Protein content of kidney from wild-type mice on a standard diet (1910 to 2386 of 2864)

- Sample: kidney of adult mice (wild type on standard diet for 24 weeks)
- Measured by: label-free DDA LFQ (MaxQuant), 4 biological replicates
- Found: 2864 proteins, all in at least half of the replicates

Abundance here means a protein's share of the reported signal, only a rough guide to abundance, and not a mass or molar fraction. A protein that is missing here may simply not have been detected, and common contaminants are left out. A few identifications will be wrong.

Smim1 (Small integral membrane protein 1): 46 ppm; Icam1 (Intercellular adhesion molecule 1): 46 ppm; Dpys (Dihydropyrimidinase): 46 ppm; Tmx2 (Thioredoxin-related transmembrane protein 2): 46 ppm; Rab3ip (Rab-3A-interacting protein): 46 ppm; Nt5c3a (Cytosolic 5'-nucleotidase 3A): 46 ppm; Anp32e (Acidic leucine-rich nuclear phosphoprotein 32 family member E): 46 ppm; Lpcat3 (Lysophospholipid acyltransferase 5): 45 ppm; Mrpl28 (Large ribosomal subunit protein bL28m): 45 ppm; Gbe1 (1,4-alpha-glucan-branching enzyme): 45 ppm; Snx27 (Sorting nexin-27): 45 ppm; Lgals3 (Galectin-3): 45 ppm; Ndufaf2 (NADH dehydrogenase [ubiquinone] 1 alpha subcomplex assembly factor 2): 45 ppm; Slc25a45 (Solute carrier family 25 member 45): 45 ppm; Cavin1 (Caveolae-associated protein 1): 45 ppm; Plaa (Phospholipase A-2-activating protein): 45 ppm; Dcps (m7GpppX diphosphatase): 45 ppm; Aldh16a1 (Aldehyde dehydrogenase family 16 member A1): 45 ppm; H1-4 (Histone H1.4): 45 ppm; Ppp2r2a (Serine/threonine-protein phosphatase 2A 55 kDa regulatory subunit B alpha isoform): 45 ppm; Emilin1 (EMILIN-1): 45 ppm; C4b (Complement C4-B): 45 ppm; Rnaset2b/Rnaset2a (Ribonuclease T2-B): 45 ppm; Ppic (Peptidyl-prolyl cis-trans isomerase C): 45 ppm; Preb (Guanine nucleotide-exchange factor SEC12): 45 ppm; Calml4 (Calmodulin-like protein 4): 45 ppm.
Cds2 (Phosphatidate cytidylyltransferase 2): 44 ppm; Camk2d (Calcium/calmodulin-dependent protein kinase type II subunit delta): 44 ppm; Cdc37 (Hsp90 co-chaperone Cdc37): 44 ppm; Sec11a (Signal peptidase complex catalytic subunit SEC11A): 44 ppm; Fbn1 (Fibrillin-1): 44 ppm; Sarnp (SAP domain-containing ribonucleoprotein): 44 ppm; Hexb (Beta-hexosaminidase subunit beta): 44 ppm; Hras (GTPase HRas): 44 ppm; Sgta (Small glutamine-rich tetratricopeptide repeat-containing protein alpha): 44 ppm; Cdv3 (Protein CDV3): 44 ppm; Pxmp2 (Peroxisomal membrane protein 2): 44 ppm; Slc35a3 (Solute carrier family 35 (UDP-N-acetylglucosamine (UDP-GlcNAc) transporter), member 3): 44 ppm; Agfg1 (Arf-GAP domain and FG repeat-containing protein 1): 44 ppm; Calu (Calumenin): 44 ppm; Tmlhe (Trimethyllysine dioxygenase, mitochondrial): 44 ppm; Eif4g1 (Eukaryotic translation initiation factor 4 gamma 1): 44 ppm; Sorbs1 (Sorbin and SH3 domain containing 1): 44 ppm; Pctp (Phosphatidylcholine transfer protein): 44 ppm; Ap2a1 (AP-2 complex subunit alpha-1): 44 ppm; Sephs1 (Selenide, water dikinase 1): 44 ppm; Adss2 (Adenylosuccinate synthetase isozyme 2): 44 ppm; Hdhd3 (Haloacid dehalogenase-like hydrolase domain-containing protein 3): 44 ppm; Fundc2 (FUN14 domain-containing protein 2): 44 ppm; Hgs (Hepatocyte growth factor-regulated tyrosine kinase substrate): 44 ppm; Ca5b (Carbonic anhydrase 5B, mitochondrial): 43 ppm; Fabp5 (Fatty acid-binding protein 5): 43 ppm.
Rdh14 (Retinol dehydrogenase 14): 43 ppm; Prkaca (cAMP-dependent protein kinase catalytic subunit alpha): 43 ppm; D2hgdh (D-2-hydroxyglutarate dehydrogenase, mitochondrial): 43 ppm; Ehd2 (EH domain-containing protein 2): 43 ppm; Cutc (Copper homeostasis protein cutC homolog): 43 ppm; Bola1 (BolA-like protein 1): 43 ppm; Me3 (NADP-dependent malic enzyme, mitochondrial): 43 ppm; Pawr (PRKC apoptosis WT1 regulator protein): 43 ppm; Snx9 (Sorting nexin-9): 43 ppm; Pfn2 (Profilin-2): 43 ppm; Cdk5 (Cyclin-dependent kinase 5): 43 ppm; Klc4 (Kinesin light chain 4): 43 ppm; Cgnl1 (Cingulin-like protein 1): 43 ppm; Ppp6c (Serine/threonine-protein phosphatase 6 catalytic subunit): 43 ppm; Rabggta (Geranylgeranyl transferase type-2 subunit alpha): 43 ppm; Cops2 (COP9 signalosome complex subunit 2): 43 ppm; Jchain (Immunoglobulin J chain): 43 ppm; Cyp4a14 (Cytochrome P450 4A14): 43 ppm; Lclat1 (Lysocardiolipin acyltransferase 1): 42 ppm; Rpl4 (Large ribosomal subunit protein uL4): 42 ppm; Mipep (Mitochondrial intermediate peptidase): 42 ppm; Sco1 (Protein SCO1 homolog, mitochondrial): 42 ppm; Afmid (Kynurenine formamidase): 42 ppm; Pnpt1 (Polyribonucleotide nucleotidyltransferase 1, mitochondrial): 42 ppm; Memo1 (Protein MEMO1): 42 ppm; Prodh2 (Hydroxyproline dehydrogenase): 42 ppm.
Pfdn6 (Prefoldin subunit 6): 42 ppm; Nudc (Nuclear migration protein nudC): 42 ppm; Snap29 (Synaptosomal-associated protein 29): 42 ppm; Abi1 (Abl interactor 1): 42 ppm; Dpysl3 (Dihydropyrimidinase-related protein 3): 42 ppm; Htatip2 (Protein HTATIP2): 42 ppm; Clpb (Mitochondrial disaggregase): 42 ppm; Pcyt2 (Ethanolamine-phosphate cytidylyltransferase): 42 ppm; Mthfsl (5-formyltetrahydrofolate cyclo-ligase): 42 ppm; Gps1 (COP9 signalosome complex subunit 1): 42 ppm; Pgp (Glycerol-3-phosphate phosphatase): 41 ppm; Api5 (Apoptosis inhibitor 5): 41 ppm; Mrps7 (Small ribosomal subunit protein uS7m): 41 ppm; Rpl13a (Large ribosomal subunit protein uL13): 41 ppm; Galnt11 (Polypeptide N-acetylgalactosaminyltransferase 11): 41 ppm; Fkbp8 (Peptidyl-prolyl cis-trans isomerase FKBP8): 41 ppm; Rufy1 (RUN and FYVE domain-containing protein 1): 41 ppm; Ssb (Lupus La protein homolog): 41 ppm; Serpinb1a (Leukocyte elastase inhibitor A): 41 ppm; Dhrs11 (Dehydrogenase/reductase SDR family member 11): 41 ppm; Ca15 (Carbonic anhydrase 15): 41 ppm; Slc22a4 (Solute carrier family 22 member 4): 41 ppm; Osbpl6 (Oxysterol-binding protein-related protein 6): 41 ppm; QNG1 (Queuosine 5'-phosphate N-glycosylase/hydrolase): 41 ppm; Cyb5r1 (NADH-cytochrome b5 reductase 1): 41 ppm; Csde1 (Cold shock domain-containing protein E1): 41 ppm.
Wdr91 (WD repeat-containing protein 91): 41 ppm; Rab11fip5 (Rab11 family-interacting protein 5): 41 ppm; Odr4 (Protein odr-4 homolog): 41 ppm; Ufc1 (Ubiquitin-fold modifier-conjugating enzyme 1): 41 ppm; Mrps22 (Small ribosomal subunit protein mS22): 41 ppm; Gchfr (GTP cyclohydrolase 1 feedback regulatory protein): 41 ppm; Copg2 (Coatomer subunit gamma-2): 41 ppm; Thap4 (Peroxynitrite isomerase THAP4): 40 ppm; Tm9sf1 (Transmembrane 9 superfamily member 1): 40 ppm; Lars1 (Leucine--tRNA ligase, cytoplasmic): 40 ppm; Ncoa7 (Nuclear receptor coactivator 7): 40 ppm; Npepl1 (Probable aminopeptidase NPEPL1): 40 ppm; Papss1 (Bifunctional 3'-phosphoadenosine 5'-phosphosulfate synthase 1): 40 ppm; Kpna6/Kpna1 (Importin subunit alpha-7): 40 ppm; Abcb8 (Mitochondrial potassium channel ATP-binding subunit): 40 ppm; Mrps30 (Large ribosomal subunit protein mL65): 40 ppm; Twf2 (Twinfilin-2): 40 ppm; Usp9x (Ubiquitin carboxyl-terminal hydrolase 9X): 40 ppm; Mcu (Calcium uniporter protein, mitochondrial): 40 ppm; Nudt5 (ADP-sugar pyrophosphatase): 40 ppm; Ntn4 (Netrin-4): 40 ppm; Gfus (GDP-L-fucose synthase): 40 ppm; Atp2b1 (Plasma membrane calcium-transporting ATPase 1): 40 ppm; F2 (Prothrombin): 40 ppm; Cops7a (COP9 signalosome complex subunit 7a): 40 ppm; Bhmt2 (S-methylmethionine--homocysteine S-methyltransferase BHMT2): 40 ppm.
Isoc2b (Isochorismatase domain-containing protein 2B): 40 ppm; Pdp2 ([Pyruvate dehydrogenase [acetyl-transferring]]-phosphatase 2, mitochondrial): 40 ppm; Msi2 (RNA-binding protein Musashi homolog 2): 40 ppm; Stat3 (Signal transducer and activator of transcription 3): 40 ppm; Dpyd (Dihydropyrimidine dehydrogenase [NADP(+)]): 39 ppm; Taf15 (TAF15 RNA polymerase II, TATA box binding protein (TBP)-associated factor): 39 ppm; Higd1a (HIG1 domain family member 1A, mitochondrial): 39 ppm; Lims2 (LIM and senescent cell antigen-like-containing domain protein 2): 39 ppm; Eif4g2 (Eukaryotic translation initiation factor 4 gamma 2): 39 ppm; Sf3b3 (Splicing factor 3B subunit 3): 39 ppm; Crym (Ketimine reductase mu-crystallin): 39 ppm; A1cf (APOBEC1 complementation factor): 39 ppm; Pex14 (Peroxisomal membrane protein PEX14): 39 ppm; Ccdc47 (PAT complex subunit CCDC47): 39 ppm; Hmgb3 (High mobility group protein B3): 39 ppm; Pafah2 (Platelet-activating factor acetylhydrolase 2, cytoplasmic): 39 ppm; Sec23ip (SEC23-interacting protein): 39 ppm; Psmd9 (26S proteasome non-ATPase regulatory subunit 9): 39 ppm; Mapk3 (Mitogen-activated protein kinase 3): 39 ppm; Tmx3 (Protein disulfide-isomerase TMX3): 39 ppm; Pkp4 (Plakophilin-4): 39 ppm; Pin1 (Peptidyl-prolyl cis-trans isomerase NIMA-interacting 1): 39 ppm; Tor1aip1 (Torsin-1A-interacting protein 1): 39 ppm; Tax1bp3 (Tax1-binding protein 3): 39 ppm; Sugt1 (Protein SGT1 homolog): 39 ppm; Snx4 (Sorting nexin-4): 39 ppm.
Nucb2 (Nucleobindin-2): 39 ppm; Sntb2 (Beta-2-syntrophin): 39 ppm; Mogat1 (2-acylglycerol O-acyltransferase 1): 39 ppm; Dhodh (Dihydroorotate dehydrogenase (quinone), mitochondrial): 39 ppm; Pgm2 (Phosphopentomutase): 38 ppm; Bub3 (Mitotic checkpoint protein BUB3): 38 ppm; Mbnl1/Mbnl2 (Muscleblind-like protein 1): 38 ppm; Cisd2 (CDGSH iron-sulfur domain-containing protein 2): 38 ppm; Mrpl27 (Large ribosomal subunit protein bL27m): 38 ppm; Stt3b (Dolichyl-diphosphooligosaccharide--protein glycosyltransferase subunit STT3B): 38 ppm; Emc2 (ER membrane protein complex subunit 2): 38 ppm; Mrpl15 (Large ribosomal subunit protein uL15m): 38 ppm; Pdzd11 (PDZ domain-containing protein 11): 38 ppm; Tmem120a (Transmembrane protein 120A): 38 ppm; Mcat (Malonyl-CoA-acyl carrier protein transacylase, mitochondrial): 38 ppm; Pabpc4 (Polyadenylate-binding protein): 38 ppm; Rbm39 (RNA-binding protein 39): 38 ppm; Limd1 (LIM domain-containing protein 1): 38 ppm; Ablim1 (Actin-binding LIM protein 1): 38 ppm; Magt1 (Dolichyl-diphosphooligosaccharide--protein glycosyltransferase subunit MAGT1): 38 ppm; Hnrnph3 (Heterogeneous nuclear ribonucleoprotein H3): 38 ppm; Ttll12 (Tubulin--tyrosine ligase-like protein 12): 38 ppm; Hmox1 (Heme oxygenase 1): 38 ppm; Fn3krp (Ketosamine-3-kinase): 38 ppm; Dmd (Dystrophin): 38 ppm; Rab34 (Ras-related protein Rab-34): 38 ppm.
Slc25a35 (Solute carrier family 25 member 35): 38 ppm; Nat2 (Arylamine N-acetyltransferase 2): 37 ppm; Top1 (DNA topoisomerase 1): 37 ppm; Epb41l5 (Band 4.1-like protein 5): 37 ppm; Ogt (UDP-N-acetylglucosamine--peptide N-acetylglucosaminyltransferase 110 kDa subunit): 37 ppm; Dtd2 (D-aminoacyl-tRNA deacylase 2): 37 ppm; Lrrc47 (Leucine-rich repeat-containing protein 47): 37 ppm; Shpk (Sedoheptulokinase): 37 ppm; Gopc (Golgi-associated PDZ and coiled-coil motif-containing protein): 37 ppm; Fkbp5 (Peptidyl-prolyl cis-trans isomerase FKBP5): 37 ppm; Arfgap2 (ADP-ribosylation factor GTPase-activating protein 2): 37 ppm; Cars2 (Probable cysteine--tRNA ligase, mitochondrial): 37 ppm; Appl1 (DCC-interacting protein 13-alpha): 37 ppm; Spag9 (C-Jun-amino-terminal kinase-interacting protein 4): 37 ppm; Etfrf1 (Electron transfer flavoprotein regulatory factor 1): 37 ppm; Fgf1 (Fibroblast growth factor 1): 37 ppm; Fubp1 (Far upstream element-binding protein 1): 37 ppm; Nsdhl (Sterol-4-alpha-carboxylate 3-dehydrogenase, decarboxylating): 37 ppm; Plekha7 (Pleckstrin homology domain-containing family A member 7): 37 ppm; Llgl2 (LLGL scribble cell polarity complex component 2): 37 ppm; Osbpl1a (Oxysterol-binding protein-related protein 1): 37 ppm; Tgfbi (Transforming growth factor-beta-induced protein ig-h3): 37 ppm; Acbd5 (Acyl-CoA-binding domain-containing protein 5): 37 ppm; Gsk3b (Glycogen synthase kinase-3 beta): 37 ppm; Grb2 (Growth factor receptor-bound protein 2): 36 ppm; Rab5a (Ras-related protein Rab-5A): 36 ppm.
Thop1 (Thimet oligopeptidase): 36 ppm; L3hypdh (Trans-L-3-hydroxyproline dehydratase): 36 ppm; Erlin1 (Erlin-1): 36 ppm; Sec16a (Protein transport protein Sec16A): 36 ppm; Atp6v0a1 (V-type proton ATPase 116 kDa subunit a 1): 36 ppm; Scrn3 (Secernin-3): 36 ppm; Pitpnb (Phosphatidylinositol transfer protein beta isoform): 36 ppm; Napg (Gamma-soluble NSF attachment protein): 36 ppm; Pbld2 (Phenazine biosynthesis-like domain-containing protein 2): 36 ppm; Ppp1r1b (Protein phosphatase 1 regulatory subunit 1B): 36 ppm; Cops6 (COP9 signalosome complex subunit 6): 36 ppm; Rars2 (Probable arginine--tRNA ligase, mitochondrial): 36 ppm; Ppm1h (Protein phosphatase 1H): 36 ppm; Eif1ax (Eukaryotic translation initiation factor 1A, X-chromosomal): 36 ppm; Cmas (N-acylneuraminate cytidylyltransferase): 36 ppm; Slc22a13 (Solute carrier family 22 member 13): 36 ppm; Smpd2 (Sphingomyelin phosphodiesterase 2): 36 ppm; Cox15 (Heme A synthase COX15): 35 ppm; Ubxn1 (UBX domain-containing protein 1): 35 ppm; Pyroxd2 (Pyridine nucleotide-disulfide oxidoreductase domain-containing protein 2): 35 ppm; Flot2 (Flotillin-2): 35 ppm; Atl2 (Atlastin-2): 35 ppm; Vasp (Vasodilator-stimulated phosphoprotein): 35 ppm; Dpp7 (Dipeptidyl peptidase 2): 35 ppm; Aif1l (Allograft inflammatory factor 1-like): 35 ppm; Cnn1 (Calponin-1): 35 ppm.
Gfm2 (Ribosome-releasing factor 2, mitochondrial): 35 ppm; Usp24 (Ubiquitin carboxyl-terminal hydrolase 24): 35 ppm; Efhd1 (EF-hand domain-containing protein D1): 35 ppm; Slc22a5/Slc22a21 (Organic cation/carnitine transporter 2): 35 ppm; Iqgap2 (Ras GTPase-activating-like protein IQGAP2): 35 ppm; Nop56 (Nucleolar protein 56): 35 ppm; Skic8 (Superkiller complex protein 8): 35 ppm; Mrpl13 (Large ribosomal subunit protein uL13m): 35 ppm; Mrps11 (Small ribosomal subunit protein uS11m): 35 ppm; Htra2 (Serine protease HTRA2, mitochondrial): 35 ppm; Mtrex (Exosome RNA helicase MTR4): 35 ppm; Tbca (Tubulin-specific chaperone A): 35 ppm; Slc31a1 (High affinity copper uptake protein 1): 35 ppm; Chil3 (Chitinase-like protein 3): 35 ppm; Trappc3 (Trafficking protein particle complex subunit 3): 35 ppm; Nudt21 (Cleavage and polyadenylation specificity factor subunit 5): 35 ppm; Pck2 (Phosphoenolpyruvate carboxykinase [GTP], mitochondrial): 35 ppm; Rbks (Ribokinase): 35 ppm; Atp6v1c2 (V-type proton ATPase subunit C 2): 35 ppm; Pfas (Phosphoribosylformylglycinamidine synthase): 35 ppm; Creld2 (Protein disulfide isomerase Creld2): 35 ppm; Dag1 (Dystroglycan 1): 35 ppm; Gns (N-acetylglucosamine-6-sulfatase): 34 ppm; Fetub (Fetuin-B): 34 ppm; Spg7 (Mitochondrial inner membrane m-AAA protease component paraplegin): 34 ppm; Osbp (Oxysterol-binding protein 1): 34 ppm.
Ube2m (NEDD8-conjugating enzyme Ubc12): 34 ppm; Ppp1r21 (Protein phosphatase 1 regulatory subunit 21): 34 ppm; Tsc22d1/Tsc22d2 (TSC22 domain family protein 1): 34 ppm; Tmem176a (Transmembrane protein 176A): 34 ppm; Rps6ka3 (Ribosomal protein S6 kinase alpha-3): 34 ppm; Fabp7 (Fatty acid-binding protein, brain): 34 ppm; Lamtor2 (Ragulator complex protein LAMTOR2): 34 ppm; Mecp2 (Methyl-CpG-binding protein 2): 34 ppm; Ap3m1 (AP-3 complex subunit mu-1): 34 ppm; Pdlim1 (PDZ and LIM domain protein 1): 34 ppm; Mprip (Myosin phosphatase Rho-interacting protein): 34 ppm; Lamb2 (Laminin subunit beta-2): 34 ppm; Sf3a3 (Splicing factor 3A subunit 3): 34 ppm; Cyp7b1 (Cytochrome P450 7B1): 33 ppm; Tstd1 (Thiosulfate sulfurtransferase (rhodanese)-like domain containing 1): 33 ppm; Smarcc2 (SWI/SNF complex subunit SMARCC2): 33 ppm; Erap1 (Endoplasmic reticulum aminopeptidase 1): 33 ppm; Ilf2 (Interleukin enhancer-binding factor 2): 33 ppm; Slc33a1 (Acetyl-coenzyme A transporter 1): 33 ppm; Bcs1l (Mitochondrial chaperone BCS1): 33 ppm; Commd3 (COMM domain-containing protein 3): 33 ppm; Fam98a (Protein FAM98A): 33 ppm; Prrc1 (Protein PRRC1): 33 ppm; Arl6ip5 (PRA1 family protein 3): 33 ppm; Dguok (Deoxyguanosine kinase, mitochondrial): 33 ppm; Atg3 (Ubiquitin-like-conjugating enzyme ATG3): 33 ppm.
Serpinb9 (Leukocyte elastase inhibitor): 33 ppm; Egfr (Epidermal growth factor receptor): 33 ppm; Apip (Methylthioribulose-1-phosphate dehydratase): 33 ppm; Dkc1 (H/ACA ribonucleoprotein complex subunit DKC1): 33 ppm; Map2k1 (Dual specificity mitogen-activated protein kinase kinase 1): 33 ppm; Gpt (Alanine aminotransferase 1): 33 ppm; Nek7 (Serine/threonine-protein kinase Nek7): 33 ppm; Stxbp3 (Syntaxin-binding protein 3): 33 ppm; Tjp1 (Tight junction protein 1): 33 ppm; Ivns1abp (Influenza virus NS1A-binding protein homolog): 33 ppm; Ighg3 (Ig gamma-3 chain C region): 33 ppm; App (Amyloid-beta precursor protein): 33 ppm; Mmgt1 (ER membrane protein complex subunit 5): 33 ppm; Naa50 (N-alpha-acetyltransferase 50): 32 ppm; Scfd1 (Sec1 family domain-containing protein 1): 32 ppm; Stx4 (Syntaxin-4): 32 ppm; C5 (Complement C5): 32 ppm; Rpl15 (Large ribosomal subunit protein eL15): 32 ppm; Mrpl3 (Large ribosomal subunit protein uL3m): 32 ppm; Sdf2 (Stromal cell-derived factor 2): 32 ppm; Igkv8-27 (Immunoglobulin kappa chain variable 8-27): 32 ppm; Rpl18a (Large ribosomal subunit protein eL20): 32 ppm; Dera (Deoxyribose-phosphate aldolase): 32 ppm; Hrg (Histidine-rich glycoprotein): 32 ppm; Alg2 (Alpha-1,3/1,6-mannosyltransferase ALG2): 32 ppm; Pak1 (Serine/threonine-protein kinase PAK 1): 32 ppm.
Hdhd5 (Haloacid dehalogenase-like hydrolase domain-containing 5): 32 ppm; Igbp1 (Immunoglobulin-binding protein 1): 32 ppm; Ppox (Protoporphyrinogen oxidase): 32 ppm; Clcnka (Chloride channel protein ClC-Ka): 32 ppm; Spcs3 (Signal peptidase complex subunit 3): 32 ppm; Cdk5rap3 (CDK5 regulatory subunit-associated protein 3): 32 ppm; Cox7a2l (Cytochrome c oxidase subunit 7A2-like, mitochondrial): 32 ppm; Ap1s1 (AP-1 complex subunit sigma-1A): 32 ppm; Sco2 (Protein SCO2 homolog, mitochondrial): 32 ppm; C8g (Complement component C8 gamma chain): 32 ppm; Pex11a (Peroxisomal membrane protein 11A): 32 ppm; Rnf181 (E3 ubiquitin-protein ligase RNF181): 32 ppm; Dcn (Decorin): 32 ppm; Bclaf1 (Bcl-2-associated transcription factor 1): 32 ppm; Spta1 (Spectrin alpha chain, erythrocytic 1): 32 ppm; Dcaf8 (DDB1- and CUL4-associated factor 8): 32 ppm; Ndufaf3 (NADH dehydrogenase [ubiquinone] 1 alpha subcomplex assembly factor 3): 32 ppm; Slc8a1 (Sodium/calcium exchanger 1): 32 ppm; Sptb (Spectrin beta chain, erythrocytic): 31 ppm; Fubp3 (Far upstream element (FUSE) binding protein 3): 31 ppm; Ruvbl2 (RuvB-like 2): 31 ppm; Thoc2 (THO complex subunit 2): 31 ppm; Eif2b5 (Translation initiation factor eIF2B subunit epsilon): 31 ppm; Vps35l (VPS35 endosomal protein-sorting factor-like): 31 ppm; Acsf2 (Medium-chain acyl-CoA ligase ACSF2, mitochondrial): 31 ppm; Rheb (GTP-binding protein Rheb): 31 ppm.
Aup1 (Lipid droplet-regulating VLDL assembly factor AUP1): 31 ppm; Mrps23 (Small ribosomal subunit protein mS23): 31 ppm; Ube2i (SUMO-conjugating enzyme UBC9): 31 ppm; Uchl1 (Ubiquitin carboxyl-terminal hydrolase isozyme L1): 31 ppm; Txndc12 (Thioredoxin domain-containing protein 12): 31 ppm; Mybbp1a (Myb-binding protein 1A): 31 ppm; Myo15b (Myosin XVB): 31 ppm; 5730455P16Rik (Protein Njmu-R1): 31 ppm; Tmem256 (Transmembrane protein 256): 31 ppm; Mrpl1 (Large ribosomal subunit protein uL1m): 31 ppm; Wdr5 (WD repeat-containing protein 5): 30 ppm; H2-Ab1 (H-2 class II histocompatibility antigen, A beta chain): 30 ppm; Tes (Testin): 30 ppm; Pacsin3 (Protein kinase C and casein kinase II substrate protein 3): 30 ppm; Slc2a1 (Solute carrier family 2, facilitated glucose transporter member 1): 30 ppm; Serpinf2 (Alpha-2-antiplasmin): 30 ppm; Letmd1 (LETM1 domain-containing protein 1): 30 ppm; Abcf1 (ATP-binding cassette sub-family F member 1): 30 ppm; Paip1 (Polyadenylate-binding protein-interacting protein 1): 30 ppm; Kank2 (KN motif and ankyrin repeat domain-containing protein 2): 30 ppm; Coq4 (Ubiquinone biosynthesis protein COQ4 homolog, mitochondrial): 30 ppm; Mrps27 (Small ribosomal subunit protein mS27): 30 ppm; Afg1l (AFG1-like ATPase): 30 ppm; Fcho2 (F-BAR domain only protein 2): 30 ppm; Sf3a1 (Splicing factor 3A subunit 1): 30 ppm; Dpm1 (Dolichol-phosphate mannosyltransferase subunit 1): 30 ppm.
Naprt (Nicotinate phosphoribosyltransferase): 30 ppm; Sirt3 (NAD-dependent protein deacetylase sirtuin-3): 30 ppm; Vps4b (Vacuolar protein sorting-associated protein 4B): 30 ppm; Pex11b (Peroxisomal membrane protein 11B): 30 ppm; Ppat (Amidophosphoribosyltransferase): 30 ppm; Rbpms (RNA-binding protein with multiple splicing): 30 ppm; Nipsnap3b (Protein NipSnap homolog 3B): 30 ppm; U2surp (U2 snRNP-associated SURP motif-containing protein): 29 ppm; Sigirr (Single Ig IL-1-related receptor): 29 ppm; Snrnp200 (U5 small nuclear ribonucleoprotein 200 kDa helicase): 29 ppm; Srr (Serine racemase): 29 ppm; Gnpnat1 (Glucosamine 6-phosphate N-acetyltransferase): 29 ppm; Brcc3 (Lys-63-specific deubiquitinase BRCC36): 29 ppm; Celf1 (CUGBP Elav-like family member 1): 29 ppm; Mvp (Major vault protein): 29 ppm; Itgav (Integrin alpha-V): 29 ppm; Magoh/Magohb (Protein mago nashi homolog): 29 ppm; Usp4 (Ubiquitin carboxyl-terminal hydrolase 4): 29 ppm; Tmem176b (Transmembrane protein 176B): 29 ppm; Fscn1 (Fascin): 29 ppm; Cadm4 (Cell adhesion molecule 4): 29 ppm; Usp10 (Ubiquitin carboxyl-terminal hydrolase 10): 29 ppm; Ipo7 (Importin-7): 29 ppm; Ddx21 (Nucleolar RNA helicase 2): 29 ppm; Snx17 (Sorting nexin-17): 29 ppm; Prkaa2 (5'-AMP-activated protein kinase catalytic subunit alpha-2): 28 ppm.
Sh3bgrl3 (SH3 domain-binding glutamic acid-rich-like protein 3): 28 ppm; P33monox (Putative monooxygenase p33MONOX): 28 ppm; Aqp3 (Aquaporin-3): 28 ppm; Cul1 (Cullin-1): 28 ppm; Yme1l1 (ATP-dependent zinc metalloprotease YME1L1): 28 ppm; Prkcd (Protein kinase C delta type): 28 ppm; Ccar1 (Cell division cycle and apoptosis regulator protein 1): 28 ppm; Ubap2l (Ubiquitin-associated protein 2-like): 28 ppm; Bag6 (Large proline-rich protein BAG6): 28 ppm; Trappc8 (Trafficking protein particle complex 8): 28 ppm; Dek (Protein DEK): 28 ppm; Atpaf1 (ATP synthase mitochondrial F1 complex assembly factor 1): 28 ppm; Sae1 (SUMO-activating enzyme subunit 1): 28 ppm; Plekhg3 (Pleckstrin homology domain-containing family G member 3): 28 ppm; Ctbp1 (C-terminal-binding protein 1): 28 ppm; Gmds (GDP-mannose 4,6 dehydratase): 28 ppm; Hint3 (Adenosine 5'-monophosphoramidase HINT3): 28 ppm; Dmxl1 (DmX-like protein 1): 28 ppm; Arhgap24 (Rho GTPase-activating protein 24): 28 ppm; Srrt (Serrate RNA effector molecule homolog): 28 ppm; Lmf2 (Lipase maturation factor 2): 28 ppm; Tm9sf4 (Transmembrane 9 superfamily member 4): 28 ppm; Sbds (Ribosome maturation protein SBDS): 28 ppm; Creg1 (Protein CREG1): 27 ppm; Ccdc51 (Mitochondrial potassium channel): 27 ppm; Nfkb1 (Nuclear factor NF-kappa-B p105 subunit): 27 ppm.
Parp1 (Poly [ADP-ribose] polymerase): 27 ppm; Prpsap1 (Phosphoribosyl pyrophosphate synthase-associated protein 1): 27 ppm; Mrpl49 (Large ribosomal subunit protein mL49): 27 ppm; Hspb1 (Heat shock protein beta-1): 27 ppm; Nudt4 (Diphosphoinositol polyphosphate phosphohydrolase 2): 27 ppm; Dtd1 (D-aminoacyl-tRNA deacylase 1): 27 ppm; Larp1 (La-related protein 1): 27 ppm; Snrnp40 (U5 small nuclear ribonucleoprotein 40 kDa protein): 27 ppm; Mcts1/Mcts2 (Malignant T-cell-amplified sequence 1): 27 ppm; Tbrg4 (FAST kinase domain-containing protein 4): 27 ppm; Slc25a16 (Solute carrier family 25 member 16): 27 ppm; Tjp2 (Tight junction protein 2): 27 ppm; Mrpl45 (Large ribosomal subunit protein mL45): 27 ppm; Rufy3 (Protein RUFY3): 27 ppm; Rangap1 (Ran GTPase-activating protein 1): 27 ppm; Supt5h (Transcription elongation factor SPT5): 27 ppm; Top2b (DNA topoisomerase 2-beta): 27 ppm; Cbx3 (Chromobox protein homolog 3): 27 ppm; Hspa4l (Heat shock 70 kDa protein 4L): 27 ppm; Galt (Galactose-1-phosphate uridylyltransferase): 27 ppm; Sars2 (Serine--tRNA ligase, mitochondrial): 26 ppm; Tcn2 (Transcobalamin-2): 26 ppm; Rab35 (Ras-related protein Rab-35): 26 ppm; Osbpl3 (Oxysterol-binding protein-related protein 3): 26 ppm; Ppp2r5c (Serine/threonine-protein phosphatase 2A 56 kDa regulatory subunit gamma isoform): 26 ppm; Afdn (Afadin): 26 ppm.
Pfdn4 (Prefoldin subunit 4): 26 ppm; Tbc1d10a (TBC1 domain family member 10A): 26 ppm; Arfgef1 (Brefeldin A-inhibited guanine nucleotide-exchange protein 1): 26 ppm; Patj (InaD-like protein): 26 ppm; Chd4 (Chromodomain-helicase-DNA-binding protein 4): 26 ppm; Ace2 (Angiotensin-converting enzyme 2): 26 ppm; Wdr13 (WD repeat-containing protein 13): 26 ppm; Ctps1 (CTP synthase 1): 26 ppm; Niban2 (Protein Niban 2): 26 ppm; Xdh (Xanthine dehydrogenase/oxidase): 26 ppm; Fhl3 (Four and a half LIM domains protein 3): 26 ppm; Mrps34 (Small ribosomal subunit protein mS34): 26 ppm; Sh3glb1 (Endophilin-B1): 26 ppm; Gatb (Glutamyl-tRNA(Gln) amidotransferase subunit B, mitochondrial): 26 ppm; Ptpn23 (Tyrosine-protein phosphatase non-receptor type 23): 26 ppm; RtcA (RNA 3'-terminal phosphate cyclase): 26 ppm; Cadm1 (Cell adhesion molecule 1): 26 ppm; Mmrn2 (Multimerin-2): 25 ppm; Gfpt1 (Glutamine--fructose-6-phosphate aminotransferase [isomerizing] 1): 25 ppm; Sirt5 (NAD-dependent protein deacylase sirtuin-5, mitochondrial): 25 ppm; Tmem65 (Transmembrane protein 65): 25 ppm; Dnaja4 (DnaJ homolog subfamily A member 4): 25 ppm; Nudt8 (Mitochondrial coenzyme A diphosphatase NUDT8): 25 ppm; Ptpn6 (Tyrosine-protein phosphatase non-receptor type 6): 25 ppm; Psmf1 (Proteasome inhibitor PI31 subunit): 25 ppm; Mrps24 (Small ribosomal subunit protein uS3m): 25 ppm.
Mrpl38 (Large ribosomal subunit protein mL38): 25 ppm; Cul2 (Cullin-2): 25 ppm; Ncstn (Nicastrin): 25 ppm; Cryzl1 (Quinone oxidoreductase-like protein 1): 25 ppm; Man2c1 (Alpha-mannosidase 2C1): 25 ppm; Mrpl39 (Large ribosomal subunit protein mL39): 25 ppm; Ccdc93 (Coiled-coil domain-containing protein 93): 25 ppm; Abhd16a (Phosphatidylserine lipase ABHD16A): 25 ppm; Scyl2 (SCY1-like protein 2): 25 ppm.